**Serine/threonine-protein phosphatase (PPP6C) in Gallus gallus**

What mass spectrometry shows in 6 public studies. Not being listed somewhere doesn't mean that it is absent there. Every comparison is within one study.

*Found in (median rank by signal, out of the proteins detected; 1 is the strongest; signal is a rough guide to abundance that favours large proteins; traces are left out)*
• brain; #1800 of 6300 (1 study)
• liver; #1900 of 5300 (1 study)
• DT40 cells; #1900 of 5100 (2 studies, 1200 to 2600)
• midbrain; #2700 of 5800 (1 study)
• bursa of Fabricius (Gallus gallus with Reticuloendotheliosis virus); #3700 of 5600 (1 study)